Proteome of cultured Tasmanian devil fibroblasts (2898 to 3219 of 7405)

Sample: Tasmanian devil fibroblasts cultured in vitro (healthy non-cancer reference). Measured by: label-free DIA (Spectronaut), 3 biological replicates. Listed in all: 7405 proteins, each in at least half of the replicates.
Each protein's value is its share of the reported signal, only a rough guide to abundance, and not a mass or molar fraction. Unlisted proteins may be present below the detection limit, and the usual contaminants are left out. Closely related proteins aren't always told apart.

| Symbol | Protein | Amount (ppm) | Found in |
| --- | --- | --- | --- |
| DDR2 | receptor protein-tyrosine kinase | 26 | 3/3 |
| PLXND1 | Plexin D1 | 26 | 3/3 |
| UBR5 | Ubiquitin protein ligase E3 component n-recognin 5 | 26 | 3/3 |
| DENR | Density-regulated protein | 26 | 3/3 |
| ZPR1 | ZPR1 zinc finger | 26 | 3/3 |
| PDS5A | PDS5 cohesin associated factor A | 26 | 3/3 |
| COG1 | Conserved oligomeric Golgi complex subunit 1 | 25 | 3/3 |
| PRKCD | protein kinase C | 25 | 3/3 |
| KHK | Ketohexokinase | 25 | 3/3 |
| EMC8 | ER membrane protein complex subunit 8 | 25 | 3/3 |
| PPT1 | Palmitoyl-protein thioesterase 1 | 25 | 3/3 |
| AKAP1 | A-kinase anchoring protein 1 | 25 | 3/3 |
| UTP15 | U3 small nucleolar RNA-associated protein 15 homolog | 25 | 3/3 |
| NUFIP2 | Nuclear FMR1 interacting protein 2 | 25 | 3/3 |
| NUFIP1 | C2H2-type domain-containing protein | 25 | 3/3 |
| RHBDD2 | Rhomboid domain containing 2 | 25 | 3/3 |
| ANAPC7 | Anaphase promoting complex subunit 7 | 25 | 3/3 |
| RWDD4 | RWD domain containing 4 | 25 | 3/3 |
| TBC1D19 | TBC1 domain family member 19 | 25 | 2/3 |
| MAP3K1 | Mitogen-activated protein kinase kinase kinase 1 | 25 | 2/3 |
| EPHA2 | receptor protein-tyrosine kinase | 25 | 3/3 |
| RBM17 | Splicing factor 45 | 25 | 3/3 |
| LOC100934323 | DNA (cytosine-5)-methyltransferase | 25 | 3/3 |
| WASHC1 | WH2 domain-containing protein | 25 | 3/3 |
| LOC100915208 | Cystatin domain-containing protein | 25 | 3/3 |
| CPPED1 | Serine/threonine-protein phosphatase CPPED1 | 25 | 3/3 |
| PRUNE2 | CRAL-TRIO domain-containing protein | 25 | 3/3 |
| PIGK | GPI-anchor transamidase | 25 | 3/3 |
| PRPF3 | U4/U6 small nuclear ribonucleoprotein Prp3 | 25 | 3/3 |
| G3W050 | PX domain-containing protein | 25 | 3/3 |
| TTC9 | Tetratricopeptide repeat domain 9 | 25 | 3/3 |
| WDR82 | Anaphase-promoting complex subunit 4 WD40 domain-containing protein | 25 | 3/3 |
| CARMIL1 | Capping protein regulator and myosin 1 linker 1 | 25 | 3/3 |
| UTP6 | UTP6 small subunit processome component | 25 | 3/3 |
| EIF2AK3 | Eukaryotic translation initiation factor 2 alpha kinase 3 | 25 | 3/3 |
| AGA | Aspartylglucosaminidase | 25 | 3/3 |
| HLCS | BPL/LPL catalytic domain-containing protein | 25 | 3/3 |
| ODR4 | Protein odr-4 homolog | 25 | 3/3 |
| THUMPD3 | THUMP domain containing 3 | 25 | 3/3 |
| RIOX1 | Bifunctional lysine-specific demethylase and histidyl-hydroxylase | 25 | 3/3 |
| RCL1 | RNA terminal phosphate cyclase like 1 | 25 | 3/3 |
| SKIC3 | Tetratricopeptide repeat domain 37 | 25 | 3/3 |
| TATDN1 | TatD DNase domain containing 1 | 25 | 3/3 |
| MFSD1 | Major facilitator superfamily domain containing 1 | 25 | 3/3 |
| HDAC10 | Histone deacetylase domain-containing protein | 25 | 3/3 |
| A0A7N4PQY6 | Aldehyde dehydrogenase domain-containing protein | 25 | 3/3 |
| DNAJC19 | DnaJ heat shock protein family (Hsp40) member C19 | 25 | 3/3 |
| CAMK2G | calcium/calmodulin-dependent protein kinase | 25 | 3/3 |
| PLPP3 | Phospholipid phosphatase 3 | 25 | 3/3 |
| CZIB | CXXC motif containing zinc binding protein | 25 | 3/3 |
| TEP1 | Telomerase associated protein 1 | 25 | 3/3 |
| TBC1D22A | Rab-GAP TBC domain-containing protein | 25 | 3/3 |
| SNX27 | Sorting nexin 27 | 25 | 3/3 |
| CMTM4 | CKLF like MARVEL transmembrane domain containing 4 | 25 | 3/3 |
| DNAAF5 | Dynein axonemal assembly factor 5 | 25 | 3/3 |
| NCK1 | Cytoplasmic protein | 25 | 3/3 |
| NF1 | Neurofibromin 1 | 25 | 3/3 |
| HGH1 | Protein HGH1 homolog | 25 | 3/3 |
| CCZ1 | CCZ1/INTU/HSP4 first Longin domain-containing protein | 25 | 3/3 |
| TBL3 | Transducin beta like 3 | 25 | 3/3 |
| PLXNA2 | Plexin A2 | 25 | 3/3 |
| HAGH | Hydroxyacylglutathione hydrolase | 25 | 3/3 |
| FAM20B | FAM20B glycosaminoglycan xylosylkinase | 25 | 3/3 |
| LOC100923433 | Flavin-containing monooxygenase | 25 | 3/3 |
| CPSF2 | Cleavage and polyadenylation specificity factor subunit 2 | 24 | 3/3 |
| GNPAT | Dihydroxyacetone phosphate acyltransferase | 24 | 3/3 |
| RAD50 | Zinc-hook domain-containing protein | 24 | 3/3 |
| AMFR | Autocrine motility factor receptor | 24 | 3/3 |
| DIPK2A | Divergent protein kinase domain 2A | 24 | 3/3 |
| RRS1 | Ribosome biogenesis regulatory protein | 24 | 3/3 |
| GMPPA | GDP-mannose pyrophosphorylase A | 24 | 3/3 |
| SREK1 | Splicing regulatory glutamic acid and lysine rich protein 1 | 24 | 3/3 |
| DHTKD1 | Dehydrogenase E1 and transketolase domain containing 1 | 24 | 3/3 |
| BRI3BP | BRI3 binding protein | 24 | 3/3 |
| NBAS | NBAS subunit of NRZ tethering complex | 24 | 3/3 |
| RBBP5 | RB binding protein 5, histone lysine methyltransferase complex subunit | 24 | 3/3 |
| LIG1 | DNA ligase | 24 | 3/3 |
| MCCC2 | methylcrotonoyl-CoA carboxylase | 24 | 3/3 |
| FTSJ3 | pre-rRNA processing protein FTSJ3 | 24 | 3/3 |
| RAB38 | Ras-related protein Rab | 24 | 3/3 |
| PDS5B | PDS5 cohesin associated factor B | 24 | 3/3 |
| LLPH | Protein LLP homolog | 24 | 3/3 |
| STRN | Striatin | 24 | 3/3 |
| GFUS | GDP-L-fucose synthase | 24 | 3/3 |
| ENSA | Endosulfine alpha | 24 | 3/3 |
| ERI1 | Exoribonuclease 1 | 24 | 3/3 |
| TMEM41B | Transmembrane protein 41B | 24 | 3/3 |
| PRPSAP2 | Ribose-phosphate pyrophosphokinase N-terminal domain-containing protein | 24 | 3/3 |
| COQ6 | Ubiquinone biosynthesis monooxygenase COQ6, mitochondrial | 24 | 3/3 |
| MMUT | Methylmalonyl-CoA mutase, mitochondrial | 24 | 3/3 |
| IRF2BP2 | Interferon regulatory factor 2 binding protein 2 | 24 | 3/3 |
| CHKA | Choline kinase alpha | 24 | 3/3 |
| MRPL16 | Large ribosomal subunit protein uL16m | 24 | 3/3 |
| THOC5 | THO complex 5 | 24 | 3/3 |
| EXOSC9 | Exosome complex component RRP45 | 24 | 3/3 |
| XRCC6 | X-ray repair cross complementing 6 | 24 | 3/3 |
| GABARAPL1 | GABA type A receptor associated protein like 1 | 24 | 3/3 |
| CDC40 | Cell division cycle 40 | 24 | 3/3 |
| ASPSCR1 | ASPSCR1 tether for SLC2A4, UBX domain containing | 24 | 3/3 |
| ZBTB10 | Zinc finger and BTB domain containing 10 | 24 | 3/3 |
| TCOF1 | LisH domain-containing protein | 24 | 3/3 |
| RAB12 | RAB12, member RAS oncogene family | 24 | 3/3 |
| NCAPG | Non-SMC condensin I complex subunit G | 24 | 3/3 |
| SLC4A2 | Anion exchange protein | 24 | 3/3 |
| A0A7N4P054 | Nudix hydrolase domain-containing protein | 24 | 3/3 |
| ADI1 | Acireductone dioxygenase | 24 | 3/3 |
| ATP11A | ATPase phospholipid transporting 11A | 24 | 3/3 |
| TOMM22 | Mitochondrial import receptor subunit TOM22 homolog | 24 | 3/3 |
| MRPL19 | Large ribosomal subunit protein bL19m | 24 | 3/3 |
| ATG5 | Autophagy protein 5 | 24 | 3/3 |
| LACTB2 | Endoribonuclease LACTB2 | 24 | 3/3 |
| CPVL | Carboxypeptidase vitellogenic like | 24 | 3/3 |
| MPHOSPH10 | U3 small nucleolar ribonucleoprotein protein MPP10 | 24 | 3/3 |
| XPNPEP3 | X-prolyl aminopeptidase 3 | 24 | 3/3 |
| LOC100923253 | GB1/RHD3-type G domain-containing protein | 24 | 3/3 |
| NFYC | Nuclear transcription factor Y subunit gamma | 24 | 3/3 |
| TUSC2 | Tumor suppressor 2, mitochondrial calcium regulator | 24 | 3/3 |
| MTMR1 | Phosphatidylinositol-3,5-bisphosphate 3-phosphatase | 24 | 3/3 |
| ITM2B | Integral membrane protein 2 | 24 | 3/3 |
| TMED1 | GOLD domain-containing protein | 24 | 3/3 |
| NTPCR | Nucleoside-triphosphatase, cancer-related | 24 | 3/3 |
| TXN2 | Thioredoxin domain-containing protein | 24 | 3/3 |
| PGGT1B | Geranylgeranyl transferase type-1 subunit beta | 24 | 3/3 |
| FNDC3A | Fibronectin type III domain containing 3A | 24 | 3/3 |
| ANKMY2 | Ankyrin repeat and MYND domain containing 2 | 24 | 3/3 |
| TAB1 | TGF-beta activated kinase 1 (MAP3K7) binding protein 1 | 24 | 3/3 |
| BABAM2 | BRISC and BRCA1-A complex member 2 | 24 | 3/3 |
| MRPL4 | Mitochondrial ribosomal protein L4 | 24 | 3/3 |
| IPO13 | Importin-13 | 24 | 3/3 |
| CHST14 | Carbohydrate sulfotransferase | 24 | 3/3 |
| PRKAG1 | Protein kinase AMP-activated non-catalytic subunit gamma 1 | 24 | 3/3 |
| A0A7N4NQZ7 | Thioredoxin-like fold domain-containing protein | 24 | 3/3 |
| PPP4R3B | Serine/threonine-protein phosphatase 4 regulatory subunit 3-like central domain-containing protein | 24 | 3/3 |
| CGGBP1 | CGG triplet repeat binding protein 1 | 24 | 3/3 |
| CIAO3 | Cytosolic iron-sulfur assembly component 3 | 24 | 3/3 |
| ADHFE1 | Hydroxyacid-oxoacid transhydrogenase, mitochondrial | 24 | 3/3 |
| KDM1A | Lysine-specific histone demethylase | 24 | 3/3 |
| ASCC3 | Activating signal cointegrator 1 complex subunit 3 | 24 | 3/3 |
| MRPL22 | Large ribosomal subunit protein uL22m | 24 | 3/3 |
| LOC100931486 | Grh/CP2 DB domain-containing protein | 24 | 3/3 |
| ERH | Enhancer of rudimentary homolog | 24 | 3/3 |
| MON1B | Vacuolar fusion protein MON1 homolog | 24 | 3/3 |
| GAS1 | Growth arrest specific 1 | 24 | 3/3 |
| MDN1 | Midasin | 24 | 3/3 |
| ACER3 | Alkaline ceramidase | 24 | 3/3 |
| YLPM1 | YLP motif containing 1 | 24 | 3/3 |
| WIPI2 | WD repeat domain, phosphoinositide interacting 2 | 24 | 3/3 |
| RNASET2 | Ribonuclease T2 | 24 | 3/3 |
| COPZ2 | Coatomer subunit zeta | 24 | 3/3 |
| CNOT9 | CCR4-NOT transcription complex subunit 9 | 24 | 3/3 |
| PTP4A2 | Protein tyrosine phosphatase 4A2 | 24 | 3/3 |
| PAFAH1B3 | Platelet activating factor acetylhydrolase 1b catalytic subunit 3 | 24 | 3/3 |
| HSPB8 | Heat shock protein family B (small) member 8 | 23 | 3/3 |
| PUM1 | Pumilio RNA binding family member 1 | 23 | 3/3 |
| SLC44A1 | Choline transporter-like protein | 23 | 3/3 |
| METAP2 | Methionine aminopeptidase 2 | 23 | 3/3 |
| SPRYD4 | SPRY domain containing 4 | 23 | 3/3 |
| ACOT13 | Acyl-CoA thioesterase 13 | 23 | 3/3 |
| FN3KRP | protein-ribulosamine 3-kinase | 23 | 3/3 |
| LLGL1 | LLGL scribble cell polarity complex component 1 | 23 | 3/3 |
| DENND10 | UDENN domain-containing protein | 23 | 3/3 |
| LRRC57 | Leucine rich repeat containing 57 | 23 | 3/3 |
| CWC22 | CWC22 spliceosome associated protein homolog | 23 | 3/3 |
| TNFAIP8L3 | TNF alpha induced protein 8 like 3 | 23 | 3/3 |
| GNPDA2 | Glucosamine-6-phosphate isomerase | 23 | 3/3 |
| SUCO | SUN domain containing ossification factor | 23 | 3/3 |
| DEPDC7 | DEP domain containing 7 | 23 | 2/3 |
| DLGAP4 | DLG associated protein 4 | 23 | 3/3 |
| ITPA | Inosine triphosphatase | 23 | 3/3 |
| DDX59 | RNA helicase | 23 | 3/3 |
| DCAF7 | DDB1 and CUL4 associated factor 7 | 23 | 3/3 |
| RRP1B | Ribosomal RNA processing 1B | 23 | 3/3 |
| LOC100928839 | NADH-cytochrome b5 reductase | 23 | 3/3 |
| TRMT10C | tRNA methyltransferase 10 homolog C | 23 | 3/3 |
| TEAD1 | TEA domain transcription factor 1 | 23 | 3/3 |
| ELP6 | Elongator complex protein 6 | 23 | 3/3 |
| MTPAP | Mitochondrial poly(A) polymerase | 23 | 3/3 |
| LARP6 | La ribonucleoprotein 6, translational regulator | 23 | 3/3 |
| C1QTNF8 | C1q domain-containing protein | 23 | 3/3 |
| BRD3 | Bromodomain containing 3 | 23 | 3/3 |
| BMS1 | Bms1-type G domain-containing protein | 23 | 3/3 |
| ZFR | Zinc finger RNA binding protein | 23 | 3/3 |
| TK1 | Thymidine kinase | 23 | 3/3 |
| ATP6AP1L | ATPase H+ transporting accessory protein 1 like | 23 | 3/3 |
| PRRX1 | Paired related homeobox 1 | 23 | 3/3 |
| LOC100935211 | Golgi integral membrane protein 4 | 23 | 3/3 |
| COMMD2 | COMM domain containing 2 | 23 | 3/3 |
| PSPH | phosphoserine phosphatase | 23 | 3/3 |
| SRGAP2 | SLIT-ROBO Rho GTPase activating protein 2 | 23 | 3/3 |
| TRAPPC12 | Trafficking protein particle complex subunit 12 | 23 | 3/3 |
| TOR1B | Torsin family 1 member B | 23 | 3/3 |
| CHMP6 | Charged multivesicular body protein 6 | 23 | 3/3 |
| ISOC1 | Isochorismatase-like domain-containing protein | 23 | 3/3 |
| LARP7 | La-related protein 7 | 23 | 3/3 |
| NXF1 | Nuclear RNA export factor 1 | 23 | 3/3 |
| PRNP | Major prion protein | 23 | 3/3 |
| CTR9 | CTR9 homolog, Paf1/RNA polymerase II complex component | 23 | 3/3 |
| PSEN1 | Presenilin | 23 | 3/3 |
| STAM2 | Signal transducing adaptor molecule 2 | 23 | 3/3 |
| EIF2B1 | Translation initiation factor eIF-2B subunit alpha | 23 | 3/3 |
| LMF2 | Lipase maturation factor | 23 | 3/3 |
| SSU72 | RNA polymerase II subunit A C-terminal domain phosphatase SSU72 | 23 | 3/3 |
| SNF8 | Vacuolar-sorting protein SNF8 | 23 | 3/3 |
| CYTH1 | Cytohesin 1 | 23 | 3/3 |
| GPD1L | Glycerol-3-phosphate dehydrogenase | 23 | 3/3 |
| CCDC102A | Myosin tail domain-containing protein | 23 | 3/3 |
| WNK2 | non-specific serine/threonine protein kinase | 23 | 2/3 |
| BLOC1S2 | Biogenesis of lysosomal organelles complex 1 subunit 2 | 23 | 3/3 |
| GOLGA7 | Golgin A7 | 23 | 3/3 |
| SHPK | Sedoheptulokinase | 23 | 3/3 |
| SYNJ1 | phosphoinositide 5-phosphatase | 23 | 3/3 |
| MRPS28 | Mitochondrial ribosomal protein S28 | 23 | 3/3 |
| OCIAD1 | OCIA domain-containing protein 1 | 23 | 3/3 |
| RAD21 | RAD21 cohesin complex component | 23 | 3/3 |
| TBC1D9B | TBC1 domain family member 9B | 23 | 3/3 |
| EXOSC7 | Exosome component 7 | 23 | 3/3 |
| DIS3 | DIS3 homolog, exosome endoribonuclease and 3'-5' exoribonuclease | 23 | 3/3 |
| CCPG1 | Cell cycle progression 1 | 23 | 3/3 |
| MAPK8 | Stress-activated protein kinase JNK | 23 | 3/3 |
| ND4 | NADH-ubiquinone oxidoreductase chain 4 | 23 | 3/3 |
| LDLR | Low density lipoprotein receptor | 23 | 3/3 |
| GIT2 | GIT ArfGAP 2 | 23 | 3/3 |
| PI4K2A | Phosphatidylinositol 4-kinase type 2 | 23 | 3/3 |
| NUP133 | Nucleoporin 133 | 23 | 3/3 |
| GDAP2 | Ganglioside induced differentiation associated protein 2 | 23 | 3/3 |
| RIOK3 | Serine/threonine-protein kinase RIO3 | 23 | 3/3 |
| BET1L | t-SNARE coiled-coil homology domain-containing protein | 23 | 3/3 |
| SNX17 | Sorting nexin-17 | 23 | 3/3 |
| SRPK1 | SRSF protein kinase 1 | 23 | 3/3 |
| HSD17B7 | Hydroxysteroid 17-beta dehydrogenase 7 | 23 | 3/3 |
| RUSF1 | RUS family member 1 | 23 | 3/3 |
| CORO7 | Coronin | 23 | 3/3 |
| NT5C2 | 5'-nucleotidase, cytosolic II | 23 | 3/3 |
| GABPA | GA binding protein transcription factor subunit alpha | 23 | 3/3 |
| NUP85 | Nuclear pore complex protein Nup85 | 22 | 3/3 |
| STARD13 | StAR related lipid transfer domain containing 13 | 22 | 3/3 |
| CAV2 | Caveolin-2 | 22 | 3/3 |
| EHBP1L1 | EH domain binding protein 1 like 1 | 22 | 3/3 |
| MRPL13 | Mitochondrial ribosomal protein L13 | 22 | 3/3 |
| TTC27 | Tetratricopeptide repeat protein 27 | 22 | 3/3 |
| GOSR1 | Golgi SNAP receptor complex member 1 | 22 | 3/3 |
| PGGHG | Glycoside hydrolase family 65 central catalytic domain-containing protein | 22 | 3/3 |
| PLRG1 | Pleiotropic regulator 1 | 22 | 3/3 |
| TRIP13 | Pachytene checkpoint protein 2 homolog | 22 | 3/3 |
| DGKA | Diacylglycerol kinase | 22 | 3/3 |
| NGLY1 | Peptide-N(4)-(N-acetyl-beta-glucosaminyl)asparagine amidase | 22 | 3/3 |
| LOC100930150 | Sepiapterin reductase | 22 | 3/3 |
| COIL | Coilin | 22 | 3/3 |
| FTH1 | Ferritin | 22 | 3/3 |
| CDKN2C | Cyclin dependent kinase inhibitor 2C | 22 | 3/3 |
| PAM16 | Presequence translocase associated motor 16 | 22 | 3/3 |
| PYCARD | Apoptosis-associated speck-like protein containing a CARD | 22 | 3/3 |
| RGL2 | Ral guanine nucleotide dissociation stimulator like 2 | 22 | 3/3 |
| MYO6 | Unconventional myosin-VI | 22 | 3/3 |
| SPAG7 | Sperm-associated antigen 7 | 22 | 3/3 |
| CCDC32 | Coiled-coil domain containing 32 | 22 | 3/3 |
| SAMD1 | SAM domain-containing protein | 22 | 3/3 |
| CCDC22 | Coiled-coil domain-containing protein 22 | 22 | 3/3 |
| NPM3 | Nucleophosmin/nucleoplasmin 3 | 22 | 3/3 |
| APBB2 | Amyloid beta precursor protein binding family B member 2 | 22 | 3/3 |
| ZC3HC1 | Zinc finger C3HC-type containing 1 | 22 | 3/3 |
| NELFB | Negative elongation factor complex member B | 22 | 3/3 |
| PIP4K2A | Phosphatidylinositol-5-phosphate 4-kinase type 2 alpha | 22 | 3/3 |
| ARGLU1 | Arginine and glutamate rich 1 | 22 | 3/3 |
| DNAJC9 | DnaJ heat shock protein family (Hsp40) member C9 | 22 | 3/3 |
| KTI12 | KTI12 chromatin associated homolog | 22 | 3/3 |
| SLC12A2 | Solute carrier family 12 member 2 | 22 | 3/3 |
| PRCP | Prolylcarboxypeptidase | 22 | 3/3 |
| EXOC1 | Exocyst complex component 1 | 22 | 3/3 |
| RABL3 | RAB, member of RAS oncogene family like 3 | 22 | 3/3 |
| CMTR1 | Cap-specific mRNA (nucleoside-2'-O-)-methyltransferase 1 | 22 | 3/3 |
| EPB41L1 | FERM domain-containing protein | 22 | 3/3 |
| GPN3 | GPN-loop GTPase 3 | 22 | 3/3 |
| GTF2B | Transcription initiation factor IIB | 22 | 3/3 |
| LOC100920521 | Cytochrome P450 family 7 subfamily B member 1 | 22 | 3/3 |
| EHHADH | Enoyl-CoA hydratase and 3-hydroxyacyl CoA dehydrogenase | 22 | 3/3 |
| HMOX1 | Heme oxygenase | 22 | 3/3 |
| NIP7 | 60S ribosome subunit biogenesis protein NIP7 homolog | 22 | 3/3 |
| DNTTIP2 | Fcf2 pre-rRNA processing C-terminal domain-containing protein | 22 | 3/3 |
| CAMK1 | Calcium/calmodulin dependent protein kinase I | 22 | 3/3 |
| RPIA | ribose-5-phosphate isomerase | 22 | 3/3 |
| RELCH | RAB11 binding and LisH domain, coiled-coil and HEAT repeat containing | 22 | 3/3 |
| SGPL1 | Sphingosine-1-phosphate lyase 1 | 22 | 3/3 |
| AFG3L2 | AFG3 like matrix AAA peptidase subunit 2 | 22 | 3/3 |
| LOC100933293 | Zinc finger protein 445 | 22 | 3/3 |
| SGPP1 | Sphingosine-1-phosphate phosphatase 1 | 22 | 3/3 |
| NDUFAB1 | Acyl carrier protein | 22 | 3/3 |
| PACC1 | Proton-activated chloride channel | 22 | 3/3 |
| COLEC12 | Collectin-12 | 22 | 3/3 |
| RECK | Kazal-like domain-containing protein | 22 | 3/3 |
| CREG1 | Cellular repressor of E1A stimulated genes 1 | 22 | 3/3 |
| CHD1 | DNA helicase | 22 | 3/3 |
| PPWD1 | Peptidylprolyl isomerase domain and WD repeat containing 1 | 22 | 3/3 |
| SRBD1 | S1 RNA binding domain 1 | 22 | 3/3 |
| DHX33 | RNA helicase | 22 | 3/3 |
| USP8 | Ubiquitin specific peptidase 8 | 22 | 3/3 |
| BTAF1 | B-TFIID TATA-box binding protein associated factor 1 | 22 | 3/3 |
| GLCE | heparosan-N-sulfate-glucuronate 5-epimerase | 22 | 3/3 |
| RBM15 | RNA binding motif protein 15 | 22 | 3/3 |
| CEP170 | Centrosomal protein 170 | 22 | 3/3 |
| LPCAT4 | Phospholipid/glycerol acyltransferase domain-containing protein | 22 | 3/3 |
| TOP3B | DNA topoisomerase | 22 | 3/3 |
| MICU1 | Mitochondrial calcium uptake 1 | 22 | 3/3 |
| ATG9A | Autophagy-related protein 9 | 22 | 3/3 |
| MAP2 | Microtubule-associated protein | 22 | 2/3 |
| TOR3A | Torsin family 3 member A | 22 | 3/3 |
| PTX3 | Pentraxin 3 | 22 | 3/3 |
| MRPL24 | Large ribosomal subunit protein uL24m | 22 | 3/3 |
| USF1 | Upstream transcription factor 1 | 22 | 3/3 |
| TRAPPC2L | Trafficking protein particle complex subunit 2-like protein | 22 | 3/3 |
| TPP1 | Tripeptidyl-peptidase 1 | 22 | 3/3 |
| EIPR1 | EARP and GARP complex-interacting protein 1 | 22 | 3/3 |
| SLC27A1 | Solute carrier family 27 member 1 | 22 | 3/3 |
| COASY | Coenzyme A synthase | 22 | 3/3 |
| IQSEC1 | SEC7 domain-containing protein | 22 | 3/3 |
| LOC100924913 | Holocytochrome c-type synthase | 22 | 3/3 |
| PLCL1 | Phosphoinositide phospholipase C | 22 | 3/3 |
| COMMD9 | COMM domain containing 9 | 22 | 3/3 |
| AQR | RNA helicase aquarius | 22 | 3/3 |
| PAPOLA | Poly(A) polymerase | 22 | 3/3 |
| LSM14B | LSM family member 14B | 21 | 3/3 |
| RHOB | Ras homolog family member B | 21 | 3/3 |